secA (Protein translocase subunit SecA), Escherichia coli

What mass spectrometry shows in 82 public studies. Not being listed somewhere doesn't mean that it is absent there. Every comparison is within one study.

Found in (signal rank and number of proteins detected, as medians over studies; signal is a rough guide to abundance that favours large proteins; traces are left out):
• cultured cells (Escherichia coli with Escherichia virus T7) | #150 of 2700 (1 study)
• cultured cells (Escherichia coli with Piromyces finnis) | #160 of 1600 (1 study)
• cultured cells | #260 of 1600 (68 studies, middle half 190 to 430)
• cultured cells (Escherichia coli with Eggerthella lenta) | #240 of 1300 (1 study)
• cultured cells (Escherichia coli with Escherichia phage hildybeyeler) | #500 of 2400 (1 study)
• biofilm | #480 of 2100 (2 studies, 280 to 690)
• adhered cells | #550 of 1000 (1 study)
• SNU-C5 cells (Homo sapiens with Escherichia coli) | #3700 of 9100 (1 study)

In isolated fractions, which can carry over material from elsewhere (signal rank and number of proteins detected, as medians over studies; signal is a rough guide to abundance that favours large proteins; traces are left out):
• cultured cells, membrane vesicles, gradient fraction 2 | #11 of 760 (1 study)
• cultured cells, membrane vesicles, gradient fraction 3 | #18 of 1600 (1 study)
• cultured cells, membranes | #38 of 2000 (1 study)
• cultured cells, membrane vesicles, gradient fraction 4 | #41 of 2000 (1 study)
• cultured cells, membrane vesicles, gradient fraction 11 | #41 of 1900 (1 study)
• cultured cells, membrane vesicles, gradient fraction 5 | #51 of 2000 (1 study)
• cultured cells, membrane vesicles, gradient fraction 7 | #55 of 2000 (1 study)
• cultured cells, membrane vesicles, gradient fraction 6 | #56 of 2000 (1 study)
• cultured cells, membrane vesicles, gradient fraction 8 | #68 of 2000 (1 study)
• cultured cells, membrane vesicles | #68 of 1500 (1 study)
• cultured cells, Tris/SDS-soluble fraction | #56 of 650 (1 study)
• cultured cells, 20S particles | #100 of 1100 (1 study)
• cultured cells, 30S ribosomal particles | #110 of 1000 (1 study)
• culture medium (Escherichia phage lambda with Escherichia coli) | #160 of 1500 (1 study)
• cultured cells, OOPS interphase | #140 of 1100 (1 study)
• cultured cells, 40S particles | #150 of 1000 (1 study)
• cultured cells, 50S ribosomal particles | #160 of 860 (1 study)
• cultured cells, Tris/Triton X-100-soluble fraction | #160 of 820 (1 study)
• cultured cells, inclusion bodies | #200 of 1100 (1 study)
• colony biofilm, outer membrane and extracellular matrix | #170 of 610 (1 study)
• cultured cells, soluble high molecular weight fraction | #310 of 1800 (1 study)
• cultured cells, Tris-soluble fraction | #220 of 830 (1 study)
• cultured cells, insoluble fraction | #350 of 1900 (3 studies, 190 to 360)
• cultured cells, soluble fraction | #410 of 2100 (1 study)
• cultured cells, protein aggregates | #480 of 2400 (1 study)

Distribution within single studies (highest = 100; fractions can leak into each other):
• fractions of cultured cells: membrane vesicles, gradient fraction 2 100, membrane vesicles, gradient fraction 3 84, membrane vesicles, gradient fraction 4 57, membranes 43, down to membrane vesicles 33
• fractions of cultured cells: Tris/SDS-soluble fraction 100, Tris/Triton X-100-soluble fraction 48, Tris-soluble fraction 16

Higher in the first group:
• TMN-selected variant TMN_2 vs parental strain, both water controls — biofilms of Escherichia coli variant TMN_2 derived from strain Ec1655 vs biofilms of Escherichia coli strain Ec1655 — 1.7× (n=4)
• periplasmic hGH production (DsbA signal peptide) vs empty vector — Escherichia coli W3110 Δrha cells carrying a rhamnose-inducible expression vector, grown in LB — 2.2× (n=3)
• periplasmic hGH production (Hbp signal peptide) vs empty vector — Escherichia coli W3110 Δrha cells carrying a rhamnose-inducible expression vector, grown in LB — 2.1× (n=3)
• periplasmic hGH production (OmpA signal peptide) vs empty vector — Escherichia coli W3110 Δrha cells carrying a rhamnose-inducible expression vector, grown in LB — 2.8× (n=3)
• glucose plus casamino acids vs glucose only, strain LY177 — Escherichia coli cells grown in M9 minimal medium — 1.9× (n=3)
• EPEC-0 infection (2 h) vs uninfected — human SNU-C5 colorectal cancer cells — 6.1× (n=2)
• EPEC-1 infection (2 h) vs uninfected — human SNU-C5 colorectal cancer cells — 32× (n=2)
• EPEC-2 infection (2 h) vs uninfected — human SNU-C5 colorectal cancer cells — 25× (n=2)
• EPEC-1 TirAA infection (2 h) vs uninfected — human SNU-C5 colorectal cancer cells — 40× (n=2)

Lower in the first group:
• 90 min outgrowth vs stationary phase (0 min) — Escherichia coli K-12 cells growing in LB — 1.5× (n=2)
• RNase digestion vs no RNase — OOPS interphase (protein-RNA adducts) from UV-cross-linked Escherichia coli cells — 1.8× (n=4)
• strain LY177 vs strain BW25113, both in glucose — Escherichia coli cells grown in M9 minimal medium — 2.1× (n=3)

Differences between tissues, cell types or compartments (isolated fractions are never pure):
• Tris/Triton X-100-soluble fraction vs Tris-soluble fraction — Escherichia coli K-12 MG1655 cells grown in LB to early stationary phase — 4.1× higher (n=3)
• Tris/SDS-soluble fraction vs Tris-soluble fraction — Escherichia coli K-12 MG1655 cells grown in LB to early stationary phase — 6.4× higher (n=3)